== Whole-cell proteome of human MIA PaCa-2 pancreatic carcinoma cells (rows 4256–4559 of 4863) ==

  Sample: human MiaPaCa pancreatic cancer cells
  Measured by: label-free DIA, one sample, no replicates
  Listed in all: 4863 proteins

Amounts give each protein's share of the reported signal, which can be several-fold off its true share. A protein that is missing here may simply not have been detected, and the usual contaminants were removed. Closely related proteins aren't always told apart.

rank,gene,protein_name,abundance (ppm)
4256,PLPP2,Phospholipid phosphatase 2,3
4257,BACH1,Transcription regulator protein BACH1,3
4258,BRAP,BRCA1-associated protein,3
4259,MAFG,Transcription factor MafG,2.9
4260,UXS1,UDP-glucuronic acid decarboxylase 1,2.9
4261,MPZL1,Myelin protein zero-like protein 1,2.9
4262,SMAD9,Mothers against decapentaplegic homolog 9,2.9
4263,SMARCE1,SWI/SNF-related matrix-associated actin-dependent regulator of chromatin subfamily E member 1,2.9
4264,TPD52L1,Tumor protein D53,2.9
4265,MEF2D,Myocyte-specific enhancer factor 2D,2.9
4266,XPO6,Exportin-6,2.9
4267,TRRAP,Transformation/transcription domain-associated protein,2.9
4268,TMEM223,Transmembrane protein 223,2.9
4269,SGTB,Small glutamine-rich tetratricopeptide repeat-containing protein beta,2.9
4270,FIBP,Acidic fibroblast growth factor intracellular-binding protein,2.9
4271,POLB,DNA polymerase beta,2.9
4272,NOS1AP,Carboxyl-terminal PDZ ligand of neuronal nitric oxide synthase protein,2.9
4273,EPHB2,Ephrin type-B receptor 2,2.9
4274,EPS8L3,Epidermal growth factor receptor kinase substrate 8-like protein 3,2.9
4275,SEMA3C,Semaphorin-3C,2.9
4276,NANP,N-acylneuraminate-9-phosphatase,2.9
4277,KIF1B,Kinesin-like protein KIF1B,2.9
4278,CADM1,Cell adhesion molecule 1,2.9
4279,CHD2,Chromodomain-helicase-DNA-binding protein 2,2.9
4280,ZFYVE16,Zinc finger FYVE domain-containing protein 16,2.9
4281,MVB12A,Multivesicular body subunit 12A,2.9
4282,FNBP1L,Formin-binding protein 1-like,2.9
4283,MAP2K4,Dual specificity mitogen-activated protein kinase kinase 4,2.9
4284,TACC1,Transforming acidic coiled-coil-containing protein 1,2.8
4285,AP1G2,AP-1 complex subunit gamma-like 2,2.8
4286,CGAS,Cyclic GMP-AMP synthase,2.8
4287,DDX60,Probable ATP-dependent RNA helicase DDX60,2.8
4288,CAMK1,Calcium/calmodulin-dependent protein kinase type 1,2.8
4289,AASS,"Alpha-aminoadipic semialdehyde synthase, mitochondrial",2.8
4290,VPS13C,Intermembrane lipid transfer protein VPS13C,2.8
4291,HCK,Tyrosine-protein kinase HCK,2.8
4292,RABGGTA,Geranylgeranyl transferase type-2 subunit alpha,2.8
4293,FNDC3B,Fibronectin type III domain-containing protein 3B,2.8
4294,GID8,Glucose-induced degradation protein 8 homolog,2.8
4295,STOM,Stomatin,2.8
4296,FNBP1,Formin-binding protein 1,2.8
4297,MID1,E3 ubiquitin-protein ligase Midline-1,2.8
4298,TRIM26,Tripartite motif-containing protein 26,2.8
4299,RNF113A,E3 ubiquitin-protein ligase RNF113A,2.8
4300,RPAP1,RNA polymerase II-associated protein 1,2.8
4301,GLE1,mRNA export factor GLE1,2.8
4302,COG8,Conserved oligomeric Golgi complex subunit 8,2.8
4303,PCGF2,Polycomb group RING finger protein 2,2.8
4304,JUND,Transcription factor JunD,2.8
4305,LIMD1,LIM domain-containing protein 1,2.7
4306,FBXO7,F-box only protein 7,2.7
4307,RBMXL1,"RNA binding motif protein, X-linked-like-1",2.7
4308,CENPE,Centromere-associated protein E,2.7
4309,THNSL1,Threonine synthase-like 1,2.7
4310,B3GNT3,"N-acetyllactosaminide beta-1,3-N-acetylglucosaminyltransferase 3",2.7
4311,ACAD10,Acyl-CoA dehydrogenase family member 10,2.7
4312,CNN3,Calponin-3,2.7
4313,TMF1,TATA element modulatory factor,2.7
4314,NADSYN1,Glutamine-dependent NAD(+) synthetase,2.7
4315,PDZD11,PDZ domain-containing protein 11,2.7
4316,IGFBP1,Insulin-like growth factor-binding protein 1,2.7
4317,DNTTIP1,Deoxynucleotidyltransferase terminal-interacting protein 1,2.7
4318,GPAT4,Glycerol-3-phosphate acyltransferase 4,2.7
4319,LRRC8C,Volume-regulated anion channel subunit LRRC8C,2.7
4320,CYP4F3,Cytochrome P450 4F3,2.7
4321,DOHH,Deoxyhypusine hydroxylase,2.7
4322,PSMB10,Proteasome subunit beta type-10,2.7
4323,NAB2,NGFI-A-binding protein 2,2.6
4324,DIAPH3,Protein diaphanous homolog 3,2.6
4325,STAG1,Cohesin subunit SA-1,2.6
4326,RIOK3,Serine/threonine-protein kinase RIO3,2.6
4327,STMN3,Stathmin-3,2.6
4328,FAP,Prolyl endopeptidase FAP,2.6
4329,FUT8,"Alpha-(1,6)-fucosyltransferase",2.6
4330,ZNF428,Zinc finger protein 428,2.6
4331,CYP4F11,Cytochrome P450 4F11,2.6
4332,TERF2IP,Telomeric repeat-binding factor 2-interacting protein 1,2.6
4333,METTL14,N(6)-adenosine-methyltransferase non-catalytic subunit METTL14,2.6
4334,TYSND1,Peroxisomal leader peptide-processing protease,2.6
4335,CNOT11,CCR4-NOT transcription complex subunit 11,2.6
4336,COMTD1,Catechol O-methyltransferase domain-containing protein 1,2.6
4337,TOM1L2,TOM1-like protein 2,2.6
4338,RABEP2,Rab GTPase-binding effector protein 2,2.6
4339,ARPIN,Arpin,2.6
4340,CAVIN3,Caveolae-associated protein 3,2.6
4341,ANKMY2,Ankyrin repeat and MYND domain-containing protein 2,2.6
4342,ZMYM2,Zinc finger MYM-type protein 2,2.6
4343,IRF2BP1,Interferon regulatory factor 2-binding protein 1,2.6
4344,OPLAH,5-oxoprolinase,2.6
4345,SLC25A36,Solute carrier family 25 member 36,2.6
4346,ZMYM4,Zinc finger MYM-type protein 4,2.5
4347,PRKCZ,Protein kinase C zeta type,2.5
4348,CNOT10,CCR4-NOT transcription complex subunit 10,2.5
4349,TARBP2,RISC-loading complex subunit TARBP2,2.5
4350,KIFAP3,Kinesin-associated protein 3,2.5
4351,CCDC91,Coiled-coil domain-containing protein 91,2.5
4352,RBPJ,Recombining binding protein suppressor of hairless,2.5
4353,SLC44A1,Choline transporter-like protein 1,2.5
4354,TNFRSF10A,Tumor necrosis factor receptor superfamily member 10A,2.5
4355,TSTD1,Thiosulfate:glutathione sulfurtransferase,2.5
4356,PIP5K1A,Phosphatidylinositol 4-phosphate 5-kinase type-1 alpha,2.5
4357,HGFAC,Hepatocyte growth factor activator serine protease,2.5
4358,ARID3A,AT-rich interactive domain-containing protein 3A,2.5
4359,MLST8,Target of rapamycin complex subunit LST8,2.5
4360,VWA5A,von Willebrand factor A domain-containing protein 5A,2.5
4361,IL18,Interleukin-18,2.5
4362,MTMR1,Phosphatidylinositol-3-phosphate phosphatase MTMR1,2.5
4363,ARID2,AT-rich interactive domain-containing protein 2,2.5
4364,RBMX2,"RNA-binding motif protein, X-linked 2",2.5
4365,FOXK2,Forkhead box protein K2,2.5
4366,RNF149,E3 ubiquitin-protein ligase RNF149,2.5
4367,MAPKAPK3,MAP kinase-activated protein kinase 3,2.5
4368,PIP4K2B,Phosphatidylinositol 5-phosphate 4-kinase type-2 beta,2.5
4369,LRIF1,Ligand-dependent nuclear receptor-interacting factor 1,2.5
4370,USP36,Ubiquitin carboxyl-terminal hydrolase 36,2.5
4371,DMAC2L,"ATP synthase subunit s, mitochondrial",2.4
4372,POLA1,DNA polymerase alpha catalytic subunit,2.4
4373,ZCCHC9,Zinc finger CCHC domain-containing protein 9,2.4
4374,GPALPP1,GPALPP motifs-containing protein 1,2.4
4375,BET1L,BET1-like protein,2.4
4376,PLP2,Proteolipid protein 2,2.4
4377,ARHGEF28,Rho guanine nucleotide exchange factor 28,2.4
4378,CERS5,Ceramide synthase 5,2.4
4379,DDC,Aromatic-L-amino-acid decarboxylase,2.4
4380,SPRYD7,SPRY domain-containing protein 7,2.4
4381,ASAP2,"Arf-GAP with SH3 domain, ANK repeat and PH domain-containing protein 2",2.4
4382,ARID1A,AT-rich interactive domain-containing protein 1A,2.4
4383,ADO,2-aminoethanethiol dioxygenase,2.4
4384,SLC12A4,Solute carrier family 12 member 4,2.4
4385,SNX18,Sorting nexin-18,2.4
4386,CGN,Cingulin,2.4
4387,C2CD5,C2 domain-containing protein 5,2.4
4388,PLCG2,"1-phosphatidylinositol 4,5-bisphosphate phosphodiesterase gamma-2",2.4
4389,PTK2B,Protein-tyrosine kinase 2-beta,2.4
4390,CPPED1,Serine/threonine-protein phosphatase CPPED1,2.4
4391,SAMD1,Sterile alpha motif domain-containing protein 1,2.4
4392,DOCK9,Dedicator of cytokinesis protein 9,2.3
4393,VEZF1,Vascular endothelial zinc finger 1,2.3
4394,MAPRE2,Microtubule-associated protein RP/EB family member 2,2.3
4395,AGAP3,"Arf-GAP with GTPase, ANK repeat and PH domain-containing protein 3",2.3
4396,TSR2,Pre-rRNA-processing protein TSR2 homolog,2.3
4397,DENND4C,DENN domain-containing protein 4C,2.3
4398,GTF3C2,General transcription factor 3C polypeptide 2,2.3
4399,TWSG1,Twisted gastrulation protein homolog 1,2.3
4400,CDCA5,Sororin,2.3
4401,CKAP2,Cytoskeleton-associated protein 2,2.3
4402,UNC93B1,Protein unc-93 homolog B1,2.3
4403,SIL1,Nucleotide exchange factor SIL1,2.3
4404,TDP2,Tyrosyl-DNA phosphodiesterase 2,2.3
4405,NT5C,"5'(3')-deoxyribonucleotidase, cytosolic type",2.3
4406,HUS1,Checkpoint protein HUS1,2.3
4407,FAM107B,Protein FAM107B,2.3
4408,CHEK1,Serine/threonine-protein kinase Chk1,2.3
4409,MAPK8,Mitogen-activated protein kinase 8,2.3
4410,DNAJB12,DnaJ homolog subfamily B member 12,2.3
4411,NFIX,Nuclear factor 1 X-type,2.3
4412,DOCK1,Dedicator of cytokinesis protein 1,2.3
4413,ITGB3,Integrin beta-3,2.3
4414,APOBEC3F,DNA dC->dU-editing enzyme APOBEC-3F,2.3
4415,APPL2,DCC-interacting protein 13-beta,2.3
4416,HIRIP3,HIRA-interacting protein 3,2.3
4417,PHLDA2,Pleckstrin homology-like domain family A member 2,2.3
4418,TVP23B,Golgi apparatus membrane protein TVP23 homolog B,2.3
4419,CDH1,Cadherin-1,2.3
4420,GDAP1,Ganglioside-induced differentiation-associated protein 1,2.3
4421,CYP2S1,Cytochrome P450 2S1,2.2
4422,SMG8,Nonsense-mediated mRNA decay factor SMG8,2.2
4423,CENPB,Major centromere autoantigen B,2.2
4424,ZFAND6,AN1-type zinc finger protein 6,2.2
4425,RPS6KB1,Ribosomal protein S6 kinase beta-1,2.2
4426,ORMDL3,ORM1-like protein 3,2.2
4427,SSH3,Protein phosphatase Slingshot homolog 3,2.2
4428,PRXL2B,Prostamide/prostaglandin F synthase,2.2
4429,SNRNP27,U4/U6.U5 small nuclear ribonucleoprotein 27 kDa protein,2.2
4430,SLC27A1,Long-chain fatty acid transport protein 1,2.2
4431,POLE,DNA polymerase epsilon catalytic subunit A,2.2
4432,EPS8L1,Epidermal growth factor receptor kinase substrate 8-like protein 1,2.2
4433,SORL1,Sortilin-related receptor,2.2
4434,OSBPL2,Oxysterol-binding protein-related protein 2,2.2
4435,OXSM,"3-oxoacyl-[acyl-carrier-protein] synthase, mitochondrial",2.2
4436,PRKAG2,5'-AMP-activated protein kinase subunit gamma-2,2.2
4437,CNNM4,Metal transporter CNNM4,2.2
4438,FHIP2A,FHF complex subunit HOOK interacting protein 2A,2.2
4439,ZFP36L1,mRNA decay activator protein ZFP36L1,2.2
4440,RBBP6,E3 ubiquitin-protein ligase RBBP6,2.2
4441,AGFG2,Arf-GAP domain and FG repeat-containing protein 2,2.2
4442,NME3,Nucleoside diphosphate kinase 3,2.2
4443,CGREF1,Cell growth regulator with EF hand domain protein 1,2.2
4444,POLR2I,DNA-directed RNA polymerase II subunit RPB9,2.1
4445,PLOD2,"Procollagen-lysine,2-oxoglutarate 5-dioxygenase 2",2.1
4446,GAN,Gigaxonin,2.1
4447,MDC1,Mediator of DNA damage checkpoint protein 1,2.1
4448,HAUS1,HAUS augmin-like complex subunit 1,2.1
4449,YEATS4,YEATS domain-containing protein 4,2.1
4450,PPCDC,Phosphopantothenoylcysteine decarboxylase,2.1
4451,NNMT,Nicotinamide N-methyltransferase,2.1
4452,SARG,Specifically androgen-regulated gene protein,2.1
4453,TMEM63B,Mechanosensitive cation channel TMEM63B,2.1
4454,CCDC134,Coiled-coil domain-containing protein 134,2.1
4455,ETFDH,"Electron transfer flavoprotein-ubiquinone oxidoreductase, mitochondrial",2.1
4456,BAD,Bcl2-associated agonist of cell death,2.1
4457,AXL,Tyrosine-protein kinase receptor UFO,2.1
4458,NEPRO,Nucleolus and neural progenitor protein,2.1
4459,DDB2,DNA damage-binding protein 2,2.1
4460,SERINC3,Serine incorporator 3,2.1
4461,IGFBP2,Insulin-like growth factor-binding protein 2,2.1
4462,BLOC1S1,Biogenesis of lysosome-related organelles complex 1 subunit 1,2.1
4463,SLC38A10,Solute carrier family 38 member 10,2.1
4464,THY1,Thy-1 membrane glycoprotein,2.1
4465,CCDC90B,"Coiled-coil domain-containing protein 90B, mitochondrial",2.1
4466,TOX4,TOX high mobility group box family member 4,2
4467,CC2D1B,Coiled-coil and C2 domain-containing protein 1B,2
4468,EHMT1,Histone-lysine N-methyltransferase EHMT1,2
4469,LPCAT4,Lysophospholipid acyltransferase LPCAT4,2
4470,IVL,Involucrin,2
4471,VPS37B,Vacuolar protein sorting-associated protein 37B,2
4472,ARHGEF18,Rho guanine nucleotide exchange factor 18,2
4473,SPIN1,Spindlin-1,2
4474,PYGM,"Glycogen phosphorylase, muscle form",2
4475,F10,Coagulation factor X,2
4476,ESRP1,Epithelial splicing regulatory protein 1,2
4477,ANKRD52,Serine/threonine-protein phosphatase 6 regulatory ankyrin repeat subunit C,2
4478,CD55,Complement decay-accelerating factor,2
4479,ACOT11,Acyl-coenzyme A thioesterase 11,2
4480,TLCD1,TLC domain-containing protein 1,2
4481,FAM120B,Constitutive coactivator of peroxisome proliferator-activated receptor gamma,1.9
4482,PRKAR1B,cAMP-dependent protein kinase type I-beta regulatory subunit,1.9
4483,NAGA,Alpha-N-acetylgalactosaminidase,1.9
4484,MTRR,Methionine synthase reductase,1.9
4485,USP28,Ubiquitin carboxyl-terminal hydrolase 28,1.9
4486,TMLHE,"Trimethyllysine dioxygenase, mitochondrial",1.9
4487,LRRC8E,Volume-regulated anion channel subunit LRRC8E,1.9
4488,ABHD16A,Phosphatidylserine lipase ABHD16A,1.9
4489,PDK3,"[Pyruvate dehydrogenase (acetyl-transferring)] kinase isozyme 3, mitochondrial",1.9
4490,CLEC2B,C-type lectin domain family 2 member B,1.9
4491,RAP2C,Ras-related protein Rap-2c,1.9
4492,ACSS1,"Acetyl-coenzyme A synthetase 2-like, mitochondrial",1.9
4493,CREB1,Cyclic AMP-responsive element-binding protein 1,1.9
4494,TCIRG1,V-type proton ATPase 116 kDa subunit a 3,1.9
4495,DHX32,Putative pre-mRNA-splicing factor ATP-dependent RNA helicase DHX32,1.9
4496,CCNY,Cyclin-Y,1.9
4497,HAUS4,HAUS augmin-like complex subunit 4,1.9
4498,BRD8,Bromodomain-containing protein 8,1.9
4499,MIS12,Protein MIS12 homolog,1.9
4500,RILPL1,RILP-like protein 1,1.9
4501,GSTZ1,Maleylacetoacetate isomerase,1.9
4502,GLRX,Glutaredoxin-1,1.9
4503,TRUB1,Pseudouridylate synthase TRUB1,1.9
4504,RCN3,Reticulocalbin-3,1.9
4505,PRKAR2B,cAMP-dependent protein kinase type II-beta regulatory subunit,1.9
4506,RASAL2,Ras GTPase-activating protein nGAP,1.8
4507,DERPC,Decreased expression in renal and prostate cancer protein,1.8
4508,ANO1,Anoctamin-1,1.8
4509,PTPN3,Tyrosine-protein phosphatase non-receptor type 3,1.8
4510,GOLGA1,Golgin subfamily A member 1,1.8
4511,FMC1,Protein FMC1 homolog,1.8
4512,SMIM20,Small integral membrane protein 20,1.8
4513,FGFR1OP2,FGFR1 oncogene partner 2,1.8
4514,MTMR2,"Phosphatidylinositol-3,5-bisphosphate 3-phosphatase MTMR2",1.8
4515,HDGFL3,Hepatoma-derived growth factor-related protein 3,1.8
4516,AHCYL2,Adenosylhomocysteinase 3,1.8
4517,TRAPPC8,Trafficking protein particle complex subunit 8,1.8
4518,INTS4,Integrator complex subunit 4,1.8
4519,TRPV2,Transient receptor potential cation channel subfamily V member 2,1.8
4520,KIAA1671,Uncharacterized protein KIAA1671,1.8
4521,RFX5,DNA-binding protein RFX5,1.8
4522,HIF1AN,Hypoxia-inducible factor 1-alpha inhibitor,1.8
4523,PROSER2,Proline and serine-rich protein 2,1.8
4524,MYD88,Myeloid differentiation primary response protein MyD88,1.7
4525,UHRF2,E3 ubiquitin-protein ligase UHRF2,1.7
4526,GIT2,ARF GTPase-activating protein GIT2,1.7
4527,ARMH3,Armadillo-like helical domain-containing protein 3,1.7
4528,CANT1,Soluble calcium-activated nucleotidase 1,1.7
4529,HOXB8,Homeobox protein Hox-B8,1.7
4530,PTGR3,Prostaglandin reductase 3,1.7
4531,AGO1,Protein argonaute-1,1.7
4532,NEDD4,E3 ubiquitin-protein ligase NEDD4,1.7
4533,MGAT2,"Alpha-1,6-mannosyl-glycoprotein 2-beta-N-acetylglucosaminyltransferase",1.7
4534,SLC12A9,Solute carrier family 12 member 9,1.7
4535,CCDC117,Coiled-coil domain-containing protein 117,1.7
4536,CEP97,Centrosomal protein of 97 kDa,1.7
4537,DNAJA4,DnaJ homolog subfamily A member 4,1.7
4538,CHD8,Chromodomain-helicase-DNA-binding protein 8,1.7
4539,TRAPPC11,Trafficking protein particle complex subunit 11,1.7
4540,MAEA,E3 ubiquitin-protein transferase MAEA,1.7
4541,TMEM192,Transmembrane protein 192,1.7
4542,TBC1D10A,TBC1 domain family member 10A,1.7
4543,TMEM9,Proton-transporting V-type ATPase complex assembly regulator TMEM9,1.7
4544,NCAPD3,Condensin-2 complex subunit D3,1.7
4545,COL18A1,Collagen alpha-1(XVIII) chain,1.7
4546,AIF1L,Allograft inflammatory factor 1-like,1.7
4547,PXDN,Peroxidasin homolog,1.7
4548,SLC25A32,Solute carrier family 25 member 32,1.7
4549,TMEM68,DGAT1/2-independent enzyme synthesizing storage lipids,1.7
4550,THOC7,THO complex subunit 7,1.7
4551,TRIM21,E3 ubiquitin-protein ligase TRIM21,1.7
4552,CAPN5,Calpain-5,1.7
4553,PTPN9,Tyrosine-protein phosphatase non-receptor type 9,1.6
4554,SNCA,Alpha-synuclein,1.6
4555,SLC35F2,Solute carrier family 35 member F2,1.6
4556,MTCL2,Microtubule cross-linking factor 2,1.6
4557,GSDMB,Gasdermin-B,1.6
4558,CIAO2A,Cytosolic iron-sulfur assembly component 2A,1.6
4559,SULT2B1,Sulfotransferase 2B1,1.6